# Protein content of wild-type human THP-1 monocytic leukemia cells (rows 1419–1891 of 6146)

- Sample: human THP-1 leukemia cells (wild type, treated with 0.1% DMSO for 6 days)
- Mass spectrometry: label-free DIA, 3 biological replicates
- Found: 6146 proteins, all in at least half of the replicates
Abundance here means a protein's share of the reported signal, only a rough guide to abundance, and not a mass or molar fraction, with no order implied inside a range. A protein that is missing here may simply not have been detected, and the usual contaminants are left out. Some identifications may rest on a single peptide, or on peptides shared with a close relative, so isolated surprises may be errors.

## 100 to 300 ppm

| Gene name | Protein name |
| --- | --- |
| ACAA1 | 3-ketoacyl-CoA thiolase, peroxisomal |
| ACAP2 | Arf-GAP with coiled-coil, ANK repeat and PH domain-containing protein 2 |
| ADRM1 | Proteasomal ubiquitin receptor ADRM1 |
| ARHGAP4 | Rho GTPase-activating protein 4 |
| ASF1B | Histone chaperone ASF1B |
| ATG3 | Ubiquitin-like-conjugating enzyme ATG3 |
| BAZ1A | Bromodomain adjacent to zinc finger domain protein 1A |
| C1QBP | Complement component 1 Q subcomponent-binding protein, mitochondrial |
| CAST | Calpastatin |
| CD53 | Leukocyte surface antigen CD53 |
| CFAP20 | Cilia- and flagella-associated protein 20 |
| CHERP | Calcium homeostasis endoplasmic reticulum protein |
| CHURC1 | Protein Churchill |
| CKB | Creatine kinase B-type |
| COASY | Bifunctional coenzyme A synthase |
| COPS5 | COP9 signalosome complex subunit 5 |
| CPSF2 | Cleavage and polyadenylation specificity factor subunit 2 |
| CSRP1 | Cysteine and glycine-rich protein 1 |
| CTPS2 | CTP synthase 2 |
| CTSA | Lysosomal protective protein |
| CUL1 | Cullin-1 |
| CWC15 | Spliceosome-associated protein CWC15 homolog |
| CWC22 | Pre-mRNA-splicing factor CWC22 homolog |
| CYB561D2 | Transmembrane reductase CYB561D2 |
| CYB5B | Cytochrome b5 type B |
| DGKZ | Diacylglycerol kinase zeta |
| DIS3 | Exosome complex exonuclease RRP44 |
| DR1 | Protein Dr1 |
| EMD | Emerin |
| EPN3 | Epsin-3 |
| FAM50A | Protein FAM50A |
| FANCI | Fanconi anemia group I protein |
| GAR1 | H/ACA ribonucleoprotein complex subunit 1 |
| GATAD2B | Transcriptional repressor p66-beta |
| GFPT1 | Glutamine--fructose-6-phosphate aminotransferase [isomerizing] 1 |
| GLB1 | Beta-galactosidase |
| GLG1 | Golgi apparatus protein 1 |
| GLIPR2 | Golgi-associated plant pathogenesis-related protein 1 |
| HACD3 | Very-long-chain (3R)-3-hydroxyacyl-CoA dehydratase 3 |
| IDE | Insulin-degrading enzyme |
| IGF2BP1 | Insulin-like growth factor 2 mRNA-binding protein 1 |
| KDM3B | Lysine-specific demethylase 3B |
| KYNU | Kynureninase |
| MACROH2A2 | Core histone macro-H2A.2 |
| ME2 | NAD-dependent malic enzyme, mitochondrial |
| MFAP1 | Microfibrillar-associated protein 1 |
| MLH1 | DNA mismatch repair protein Mlh1 |
| MRI1 | Methylthioribose-1-phosphate isomerase |
| MRPL11 | Large ribosomal subunit protein uL11m |
| MT-CO1 | Cytochrome c oxidase subunit 1 |
| MTX2 | Metaxin-2 |
| MVD | Diphosphomevalonate decarboxylase |
| NCAPH | Condensin complex subunit 2 |
| NDUFA5 | NADH dehydrogenase [ubiquinone] 1 alpha subcomplex subunit 5 |
| NDUFAB1 | Acyl carrier protein, mitochondrial |
| NDUFB4 | NADH dehydrogenase [ubiquinone] 1 beta subcomplex subunit 4 |
| NOP2 | 28S rRNA (cytosine(4447)-C(5))-methyltransferase |
| NPM3 | Nucleoplasmin-3 |
| NRDC | Nardilysin |
| NT5C2 | Cytosolic purine 5'-nucleotidase |
| NUP205 | Nuclear pore complex protein Nup205 |
| OGA | Protein O-GlcNAcase |
| OXSR1 | Serine/threonine-protein kinase OSR1 |
| PCK2 | Phosphoenolpyruvate carboxykinase [GTP], mitochondrial |
| PDIA5 | Protein disulfide-isomerase A5 |
| PHF3 | PHD finger protein 3 |
| PHIP | PH-interacting protein |
| PHPT1 | 14 kDa phosphohistidine phosphatase |
| PIGS | GPI-anchor transamidase component PIGS |
| PLEC | Plectin |
| PNPT1 | Polyribonucleotide nucleotidyltransferase 1, mitochondrial |
| POFUT1 | GDP-fucose protein O-fucosyltransferase 1 |
| POLR1C | DNA-directed RNA polymerases I and III subunit RPAC1 |
| PPCS | Phosphopantothenate--cysteine ligase |
| PPIG | Peptidyl-prolyl cis-trans isomerase G |
| PPP1CC | Serine/threonine-protein phosphatase PP1-gamma catalytic subunit |
| PRPF38A | Pre-mRNA-splicing factor 38A |
| PSAP | Prosaposin |
| PTGR1 | Prostaglandin reductase 1 |
| PTPN1 | Tyrosine-protein phosphatase non-receptor type 1 |
| PURA | Transcriptional activator protein Pur-alpha |
| RBM4 | RNA-binding protein 4 |
| RBX1 | E3 ubiquitin-protein ligase RBX1 |
| REEP5 | Receptor expression-enhancing protein 5 |
| RRBP1 | Ribosome-binding protein 1 |
| SDHD | Succinate dehydrogenase [ubiquinone] cytochrome b small subunit, mitochondrial |
| SDR42E2 | Putative short-chain dehydrogenase/reductase family 42E member 2 |
| SEC13 | Protein SEC13 homolog |
| SEC24C | Protein transport protein Sec24C |
| SEPTIN9 | Septin-9 |
| SF3B4 | Splicing factor 3B subunit 4 |
| SLC25A10 | Mitochondrial dicarboxylate carrier |
| SNX1 | Sorting nexin-1 |
| SPTLC1 | Serine palmitoyltransferase 1 |
| STK10 | Serine/threonine-protein kinase 10 |
| STK4 | Serine/threonine-protein kinase 4 |
| SUMF2 | Inactive C-alpha-formylglycine-generating enzyme 2 |
| SUN2 | SUN domain-containing protein 2 |
| SZRD1 | SUZ RNA-binding domain-containing |
| TES | Testin |
| TMEM205 | Transmembrane protein 205 |
| TNPO3 | Transportin-3 |
| TUBA4A | Tubulin alpha-4A chain |
| UBA6 | Ubiquitin-like modifier-activating enzyme 6 |
| UMPS | Uridine 5'-monophosphate synthase |
| VBP1 | Prefoldin subunit 3 |
| WASHC4 | WASH complex subunit 4 |
| XPNPEP1 | Xaa-Pro aminopeptidase 1 |
| XPOT | Exportin-T |

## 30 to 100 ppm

| Gene name | Protein |
| --- | --- |
| AARS2 | Alanine--tRNA ligase, mitochondrial |
| AASDHPPT | L-aminoadipate-semialdehyde dehydrogenase-phosphopantetheinyl transferase |
| ABCF1 | ATP-binding cassette sub-family F member 1 |
| ABHD10 | Palmitoyl-protein thioesterase ABHD10, mitochondrial |
| ACOT1 | Acyl-coenzyme A thioesterase 1 |
| ACY1 | Aminoacylase-1 |
| ADD1 | Alpha-adducin |
| AFG3L2 | Mitochondrial inner membrane m-AAA protease component AFG3L2 |
| AHCTF1 | Protein ELYS |
| AHNAK | Neuroblast differentiation-associated protein AHNAK |
| AK4 | Adenylate kinase 4, mitochondrial |
| ANAPC1 | Anaphase-promoting complex subunit 1 |
| ANKLE2 | Ankyrin repeat and LEM domain-containing protein 2 |
| ANO6 | Anoctamin-6 |
| ANPEP | Aminopeptidase N |
| AP1B1 | AP-1 complex subunit beta-1 |
| AP2A1 | AP-2 complex subunit alpha-1 |
| AP3D1 | AP-3 complex subunit delta-1 |
| APEH | Acylamino-acid-releasing enzyme |
| APOBEC3C | DNA dC->dU-editing enzyme APOBEC-3C |
| APPL1 | DCC-interacting protein 13-alpha |
| AQR | RNA helicase aquarius |
| ARF5 | ADP-ribosylation factor 5 |
| ARF6 | ADP-ribosylation factor 6 |
| ARFIP1 | Arfaptin-1 |
| ARPC5L | Actin-related protein 2/3 complex subunit 5-like protein |
| ASF1A | Histone chaperone ASF1A |
| ASMTL | Probable bifunctional dTTP/UTP pyrophosphatase/methyltransferase protein |
| ASNS | Asparagine synthetase [glutamine-hydrolyzing] |
| ATAD3A | ATPase family AAA domain-containing protein 3A |
| ATP2A3 | Sarcoplasmic/endoplasmic reticulum calcium ATPase 3 |
| ATP5ME | ATP synthase F(0) complex subunit e, mitochondrial |
| ATP5MK | ATP synthase F(0) complex subunit k, mitochondrial |
| ATP6V1C1 | V-type proton ATPase subunit C 1 |
| BAG6 | Large proline-rich protein BAG6 |
| BAZ2A | Bromodomain adjacent to zinc finger domain protein 2A |
| BCCIP | BRCA2 and CDKN1A-interacting protein |
| BDH1 | D-beta-hydroxybutyrate dehydrogenase, mitochondrial |
| BMI1 | Polycomb complex protein BMI-1 |
| BOD1L1 | Biorientation of chromosomes in cell division protein 1-like 1 |
| BOLA2B |  |
| BRD4 | Bromodomain-containing protein 4 |
| BUD23 | 18S rRNA (guanine-N(7))-methyltransferase |
| CAMK1 | Calcium/calmodulin-dependent protein kinase type 1 |
| CARS2 | Probable cysteine--tRNA ligase, mitochondrial |
| CBL | E3 ubiquitin-protein ligase CBL |
| CC2D1A | Coiled-coil and C2 domain-containing protein 1A |
| CCDC124 | Coiled-coil domain-containing protein 124 |
| CD47 | Leukocyte surface antigen CD47 |
| CD70 | CD70 antigen |
| CDC40 | Pre-mRNA-processing factor 17 |
| CDC73 | Parafibromin |
| CDV3 | Protein CDV3 homolog |
| CEBPZ | CCAAT/enhancer-binding protein zeta |
| CELF1 | CUGBP Elav-like family member 1 |
| CEP97 | Centrosomal protein of 97 kDa |
| CFD | Complement factor D |
| CHI3L1 | Chitinase-3-like protein 1 |
| CHMP1B | Charged multivesicular body protein 1b |
| CIAO1 | Probable cytosolic iron-sulfur protein assembly protein CIAO1 |
| CISD1 | CDGSH iron-sulfur domain-containing protein 1 |
| CKAP4 | Cytoskeleton-associated protein 4 |
| COA3 | Cytochrome c oxidase assembly factor 3 homolog, mitochondrial |
| COIL | Coilin |
| COPS6 | COP9 signalosome complex subunit 6 |
| COPS8 | COP9 signalosome complex subunit 8 |
| COX5B | Cytochrome c oxidase subunit 5B, mitochondrial |
| COX6B1 | Cytochrome c oxidase subunit 6B1 |
| CPOX | Oxygen-dependent coproporphyrinogen-III oxidase, mitochondrial |
| CPSF3 | Cleavage and polyadenylation specificity factor subunit 3 |
| CRTAP | Cartilage-associated protein |
| CRYBG1 | Beta/gamma crystallin domain-containing protein 1 |
| CRYZ | Quinone oxidoreductase |
| CSNK2A1 | Casein kinase II subunit alpha |
| CTBP1 | C-terminal-binding protein 1 |
| CTSH | Pro-cathepsin H |
| CUL3 | Cullin-3 |
| CWF19L1 | CWF19-like protein 1 |
| CYBB | NADPH oxidase 2 |
| CYFIP1 | Cytoplasmic FMR1-interacting protein 1 |
| DCAF7 | DDB1- and CUL4-associated factor 7 |
| DCTN1 | Dynactin subunit 1 |
| DCTN2 | Dynactin subunit 2 |
| DCUN1D1 | DCN1-like protein 1 |
| DDRGK1 | DDRGK domain-containing protein 1 |
| DHCR24 | Delta(24)-sterol reductase |
| DHX30 | ATP-dependent RNA helicase DHX30 |
| DHX36 | ATP-dependent DNA/RNA helicase DHX36 |
| DIABLO | Diablo IAP-binding mitochondrial protein |
| DLAT | Dihydrolipoyllysine-residue acetyltransferase component of pyruvate dehydrogenase complex, mitochondrial |
| DNAAF5 | Dynein axonemal assembly factor 5 |
| DNAJB1 | DnaJ homolog subfamily B member 1 |
| DNAJC13 | DnaJ homolog subfamily C member 13 |
| DNAJC17 | DnaJ homolog subfamily C member 17 |
| DNAJC19 | Mitochondrial import inner membrane translocase subunit TIM14 |
| DNAJC9 | DnaJ homolog subfamily C member 9 |
| DNPH1 | 5-hydroxymethyl-dUMP N-hydrolase |
| DOCK10 | Dedicator of cytokinesis protein 10 |
| DSTN | Destrin |
| EDC4 | Enhancer of mRNA-decapping protein 4 |
| EIF2B5 | Translation initiation factor eIF2B subunit epsilon |
| EIF4G3 | Eukaryotic translation initiation factor 4 gamma 3 |
| ELF1 | ETS-related transcription factor Elf-1 |
| EMC1 | ER membrane protein complex subunit 1 |
| EML4 | Echinoderm microtubule-associated protein-like 4 |
| ERO1A | ERO1-like protein alpha |
| EXOSC10 | Exosome complex component 10 |
| EXOSC4 | Exosome complex component RRP41 |
| EXOSC6 | Exosome complex component MTR3 |
| EXOSC7 | Exosome complex component RRP42 |
| F11R | Junctional adhesion molecule A |
| FAHD1 | Oxaloacetate tautomerase FAHD1, mitochondrial |
| FAM107B | Protein FAM107B |
| FER | Tyrosine-protein kinase Fer |
| FNBP1 | Formin-binding protein 1 |
| FOXK1 | Forkhead box protein K1 |
| FTSJ3 | pre-rRNA 2'-O-ribose RNA methyltransferase FTSJ3 |
| FUNDC2 | FUN14 domain-containing protein 2 |
| FXR1 | RNA-binding protein FXR1 |
| GAPVD1 | GTPase-activating protein and VPS9 domain-containing protein 1 |
| GDA | Guanine deaminase |
| GEMIN5 | Gem-associated protein 5 |
| GHDC | GH3 domain-containing protein |
| GMPR2 | GMP reductase 2 |
| GNB2 | Guanine nucleotide-binding protein G(I)/G(S)/G(T) subunit beta-2 |
| GNB4 | Guanine nucleotide-binding protein subunit beta-4 |
| GNS | N-acetylglucosamine-6-sulfatase |
| GPD2 | Glycerol-3-phosphate dehydrogenase, mitochondrial |
| GRHPR | Glyoxylate reductase/hydroxypyruvate reductase |
| GSK3A | Glycogen synthase kinase-3 alpha |
| GTF2A2 | Transcription initiation factor IIA subunit 2 |
| GTF2F1 | General transcription factor IIF subunit 1 |
| GYS1 | Glycogen [starch] synthase, muscle |
| HACL1 | 2-hydroxyacyl-CoA lyase 1 |
| HDHD5 | Haloacid dehalogenase-like hydrolase domain-containing 5 |
| HIBCH | 3-hydroxyisobutyryl-CoA hydrolase, mitochondrial |
| HK1 | Hexokinase-1 |
| HPF1 | Histone PARylation factor 1 |
| HTATSF1 | 17S U2 SnRNP complex component HTATSF1 |
| HUWE1 | E3 ubiquitin-protein ligase HUWE1 |
| IDH3G | Isocitrate dehydrogenase [NAD] subunit gamma, mitochondrial |
| IFI16 | Gamma-interferon-inducible protein 16 |
| IKZF1 | DNA-binding protein Ikaros |
| ILVBL | 2-hydroxyacyl-CoA lyase 2 |
| IMP4 | U3 small nucleolar ribonucleoprotein protein IMP4 |
| INTS3 | Integrator complex subunit 3 |
| IRGQ | Immunity-related GTPase family Q protein |
| ITGA5 | Integrin alpha-5 |
| ITPR2 | Inositol 1,4,5-trisphosphate-gated calcium channel ITPR2 |
| KCNA1 | Potassium voltage-gated channel subfamily A member 1 |
| KCNAB2 | Voltage-gated potassium channel subunit beta-2 |
| KDM4A | Lysine-specific demethylase 4A |
| KIF2A | Kinesin-like protein KIF2A |
| KLC1 | Kinesin light chain 1 |
| KLHL3 | Kelch-like protein 3 |
| KPNA1 | Importin subunit alpha-5 |
| KPNA3 | Importin subunit alpha-4 |
| LANCL1 | Glutathione S-transferase LANCL1 |
| LARP1 | La-related protein 1 |
| LARP4B | La-related protein 4B |
| LARS2 | Leucine--tRNA ligase, mitochondrial |
| LEO1 | RNA polymerase-associated protein LEO1 |
| LGALS9 | Galectin-9 |
| LIMS1 | LIM and senescent cell antigen-like-containing domain protein 1 |
| LMF2 | Lipase maturation factor 2 |
| LPCAT1 | Lysophosphatidylcholine acyltransferase 1 |
| LPCAT2 | Lysophosphatidylcholine acyltransferase 2 |
| LSM2 | U6 snRNA-associated Sm-like protein LSm2 |
| MAP1S | Microtubule-associated protein 1S |
| MBD3 | Methyl-CpG-binding domain protein 3 |
| MDN1 | Midasin |
| MECR | Enoyl-[acyl-carrier-protein] reductase, mitochondrial |
| MEF2D | Myocyte-specific enhancer factor 2D |
| METAP2 | Methionine aminopeptidase 2 |
| MICAL1 | [F-actin]-monooxygenase MICAL1 |
| MKI67 | Proliferation marker protein Ki-67 |
| MPG | DNA-3-methyladenine glycosylase |
| MPST | 3-mercaptopyruvate sulfurtransferase |
| MRPL12 | Large ribosomal subunit protein bL12m |
| MRPL15 | Large ribosomal subunit protein uL15m |
| MRPL45 | Large ribosomal subunit protein mL45 |
| MRPS11 | Small ribosomal subunit protein uS11m |
| MRPS23 | Small ribosomal subunit protein mS23 |
| MRPS25 | Small ribosomal subunit protein mS25 |
| MRPS34 | Small ribosomal subunit protein mS34 |
| MT-CO3 | Cytochrome c oxidase subunit 3 |
| MTA1 | Metastasis-associated protein MTA1 |
| MTCH1 | Mitochondrial carrier homolog 1 |
| NADK2 | NAD kinase 2, mitochondrial |
| NAE1 | NEDD8-activating enzyme E1 regulatory subunit |
| NAPG | Gamma-soluble NSF attachment protein |
| NCAPG | Condensin complex subunit 3 |
| NCKAP1L | Nck-associated protein 1-like |
| NCLN | BOS complex subunit NCLN |
| NDUFA10 | NADH dehydrogenase [ubiquinone] 1 alpha subcomplex subunit 10, mitochondrial |
| NDUFS6 | NADH dehydrogenase [ubiquinone] iron-sulfur protein 6, mitochondrial |
| NEK9 | Serine/threonine-protein kinase Nek9 |
| NHP2 | H/ACA ribonucleoprotein complex subunit 2 |
| NIFK | MKI67 FHA domain-interacting nucleolar phosphoprotein |
| NLE1 | Notchless protein homolog 1 |
| NOP16 | Nucleolar protein 16 |
| NPLOC4 | Nuclear protein localization protein 4 homolog |
| NSA2 | Ribosome biogenesis protein NSA2 homolog |
| NUDCD1 | NudC domain-containing protein 1 |
| NUDT1 | Oxidized purine nucleoside triphosphate hydrolase |
| NUDT2 | Bis(5'-nucleosyl)-tetraphosphatase [asymmetrical] |
| NUP133 | Nuclear pore complex protein Nup133 |
| NUP155 | Nuclear pore complex protein Nup155 |
| NUP214 | Nuclear pore complex protein Nup214 |
| NUP35 | Nucleoporin NUP35 |
| NUP98 | Nuclear pore complex protein Nup98-Nup96 |
| NXF1 | Nuclear RNA export factor 1 |
| OAT | Ornithine aminotransferase, mitochondrial |
| OGFOD3 | 2-oxoglutarate and iron-dependent oxygenase domain-containing protein 3 |
| OLAH | S-acyl fatty acid synthase thioesterase, medium chain |
| OS9 | Protein OS-9 |
| OSGEP | tRNA N6-adenosine threonylcarbamoyltransferase |
| OSTF1 | Osteoclast-stimulating factor 1 |
| OXA1L | Mitochondrial inner membrane protein OXA1L |
| PACSIN2 | Protein kinase C and casein kinase substrate in neurons protein 2 |
| PBRM1 | Protein polybromo-1 |
| PBXIP1 | Pre-B-cell leukemia transcription factor-interacting protein 1 |
| PCID2 | PCI domain-containing protein 2 |
| PCNX4 | Pecanex-like protein 4 |
| PCYT1A | Choline-phosphate cytidylyltransferase A |
| PDCD11 | Protein RRP5 homolog |
| PDE12 | 2',5'-phosphodiesterase 12 |
| PDHB | Pyruvate dehydrogenase E1 component subunit beta, mitochondrial |
| PDS5A | Sister chromatid cohesion protein PDS5 homolog A |
| PDS5B | Sister chromatid cohesion protein PDS5 homolog B |
| PFKM | ATP-dependent 6-phosphofructokinase, muscle type |
| PGAM5 | Serine/threonine-protein phosphatase PGAM5, mitochondrial |
| PGRMC1 | Membrane-associated progesterone receptor component 1 |
| PGRMC2 | Membrane-associated progesterone receptor component 2 |
| PHKA2 | Phosphorylase b kinase regulatory subunit alpha, liver isoform |
| PHLDB3 | Pleckstrin homology-like domain family B member 3 |
| PICALM | Phosphatidylinositol-binding clathrin assembly protein |
| PIGT | GPI-anchor transamidase component PIGT |
| PITPNB | Phosphatidylinositol transfer protein beta isoform |
| PLOD1 | Procollagen-lysine,2-oxoglutarate 5-dioxygenase 1 |
| PLRG1 | Pleiotropic regulator 1 |
| PML | Protein PML |
| PMPCB | Mitochondrial-processing peptidase subunit beta |
| PMVK | Phosphomevalonate kinase |
| PNPO | Pyridoxine-5'-phosphate oxidase |
| POLD1 | DNA polymerase delta catalytic subunit |
| POLR1E | DNA-directed RNA polymerase I subunit RPA49 |
| POLR2C | DNA-directed RNA polymerase II subunit RPB3 |
| PPHLN1 | Periphilin-1 |
| PPP1R7 | Protein phosphatase 1 regulatory subunit 7 |
| PPP1R8 | Nuclear inhibitor of protein phosphatase 1 |
| PPP2R2A | Serine/threonine-protein phosphatase 2A 55 kDa regulatory subunit B alpha isoform |
| PPP3CA | Protein phosphatase 3 catalytic subunit alpha |
| PPP4C | Serine/threonine-protein phosphatase 4 catalytic subunit |
| PREB | Guanine nucleotide-exchange factor SEC12 |
| PRPF4B |  |
| PRPSAP1 | Phosphoribosyl pyrophosphate synthase-associated protein 1 |
| PRRC2C | Protein PRRC2C |
| PSMD9 | 26S proteasome non-ATPase regulatory subunit 9 |
| PSMG2 | Proteasome assembly chaperone 2 |
| PTBP3 | Polypyrimidine tract-binding protein 3 |
| PTCD3 | Small ribosomal subunit protein mS39 |
| PTPN11 | Tyrosine-protein phosphatase non-receptor type 11 |
| PUM3 | Pumilio homolog 3 |
| PUS1 | Pseudouridylate synthase 1 homolog |
| PYCR2 | Pyrroline-5-carboxylate reductase 2 |
| PYGB | Glycogen phosphorylase, brain form |
| QPCTL | Glutaminyl-peptide cyclotransferase-like protein |
| RAB11A | Ras-related protein Rab-11A |
| RAB2A | Ras-related protein Rab-2A |
| RAB3GAP1 | Rab3 GTPase-activating protein catalytic subunit |
| RAB5B | Ras-related protein Rab-5B |
| RAB6A | Ras-related protein Rab-6A |
| RAB8B | Ras-related protein Rab-8B |
| RAD23A | UV excision repair protein RAD23 homolog A |
| RALB | Ras-related protein Ral-B |
| RBKS | Ribokinase |
| RBM12 | RNA-binding protein 12 |
| RER1 | Protein RER1 |
| RFC5 | Replication factor C subunit 5 |
| RING1 | E3 ubiquitin-protein ligase RING1 |
| RNASEH2A | Ribonuclease H2 subunit A |
| RNF114 | E3 ubiquitin-protein ligase RNF114 |
| RNF123 | E3 ubiquitin-protein ligase RNF123 |
| RNPEP | Aminopeptidase B |
| RP2 | Protein XRP2 |
| RPE | Ribulose-phosphate 3-epimerase |
| RPF2 | Ribosome production factor 2 homolog |
| RPL36AL | Ribosomal protein eL42-like |
| RPL37 | Large ribosomal subunit protein eL37 |
| RRP12 | RRP12-like protein |
| RRP1B | Ribosomal RNA processing protein 1 homolog B |
| RRP9 | U3 small nucleolar RNA-interacting protein 2 |
| RRS1 | Ribosome biogenesis regulatory protein homolog |
| RTCB | RNA-splicing ligase RtcB homolog |
| RUFY1 | RUN and FYVE domain-containing protein 1 |
| SAR1A | Small COPII coat GTPase SAR1A |
| SAR1B | Small COPII coat GTPase SAR1B |
| SCAF4 | SR-related and CTD-associated factor 4 |
| SCAMP1 | Secretory carrier-associated membrane protein 1 |
| SCD | Stearoyl-CoA desaturase |
| SCFD1 | Sec1 family domain-containing protein 1 |
| SEC63 | Translocation protein SEC63 homolog |
| SEPHS1 | Selenide, water dikinase 1 |
| SEPTIN6 | Septin-6 |
| SERPINB6 | Serpin B6 |
| SERPINB8 | Serpin B8 |
| SH3BP1 | SH3 domain-binding protein 1 |
| SH3GL1 | Endophilin-A2 |
| SH3GLB1 | Endophilin-B1 |
| SHMT1 | Serine hydroxymethyltransferase, cytosolic |
| SIGMAR1 | Sigma non-opioid intracellular receptor 1 |
| SKIC8 | Superkiller complex protein 8 |
| SLC25A13 | Electrogenic aspartate/glutamate antiporter SLC25A13, mitochondrial |
| SMARCA4 | SWI/SNF-related matrix-associated actin-dependent regulator of chromatin subfamily A member 4 |
| SNX27 | Sorting nexin-27 |
| SPC24 | Kinetochore protein Spc24 |
| SRP19 | Signal recognition particle 19 kDa protein |
| SRPK1 | SRSF protein kinase 1 |
| SSR1 | Translocon-associated protein subunit alpha |
| STAT6 | Signal transducer and activator of transcription 6 |
| STOML2 | Stomatin-like protein 2, mitochondrial |
| STT3B | Dolichyl-diphosphooligosaccharide--protein glycosyltransferase subunit STT3B |
| SUCLG2 | Succinate--CoA ligase [GDP-forming] subunit beta, mitochondrial |
| SUPT6H | Transcription elongation factor SPT6 |
| SUPV3L1 | ATP-dependent RNA helicase SUPV3L1, mitochondrial |
| SURF4 | Surfeit locus protein 4 |
| TBCD | Tubulin-specific chaperone D |
| TFIP11 | Tuftelin-interacting protein 11 |
| THOC2 | THO complex subunit 2 |
| THOP1 | Thimet oligopeptidase |
| THUMPD1 | THUMP domain-containing protein 1 |
| TIMM23 | Mitochondrial import inner membrane translocase subunit Tim23 |
| TIMMDC1 | Complex I assembly factor TIMMDC1, mitochondrial |
| TK1 | Thymidine kinase, cytosolic |
| TMEM41B | Transmembrane protein 41B |
| TMOD3 | Tropomodulin-3 |
| TMX1 | Thioredoxin-related transmembrane protein 1 |
| TOX2 | TOX high mobility group box family member 2 |
| TRAM1 | Translocating chain-associated membrane protein 1 |
| TRIP13 | Pachytene checkpoint protein 2 homolog |
| TSNAX | Translin-associated protein X |
| TUBGCP3 | Gamma-tubulin complex component 3 |
| TXNDC9 | Thioredoxin domain-containing protein 9 |
| UBE2O | (E3-independent) E2 ubiquitin-conjugating enzyme |
| UBE2V2 | Ubiquitin-conjugating enzyme E2 variant 2 |
| UBXN1 | UBX domain-containing protein 1 |
| UNC13D | Protein unc-13 homolog D |
| UQCRH | Cytochrome b-c1 complex subunit 6, mitochondrial |
| USP4 | Ubiquitin carboxyl-terminal hydrolase 4 |
| USP7 | Ubiquitin carboxyl-terminal hydrolase 7 |
| UTP20 | Small subunit processome component 20 homolog |
| VAMP7 | Vesicle-associated membrane protein 7 |
| VAPB | Vesicle-associated membrane protein-associated protein B/C |
| VPS36 | Vacuolar protein-sorting-associated protein 36 |
| WAS | Actin nucleation-promoting factor WAS |
| WBP11 | WW domain-binding protein 11 |
| WNK1 | Serine/threonine-protein kinase WNK1 |
| YBX3 | Y-box-binding protein 3 |
| YTHDF2 | YTH domain-containing family protein 2 |
| ZC3HAV1 | Zinc finger CCCH-type antiviral protein 1 |
| ZC4H2 | Zinc finger C4H2 domain-containing protein |
| ZNF326 | DBIRD complex subunit ZNF326 |
| ZNF66 | Zinc finger protein 66 |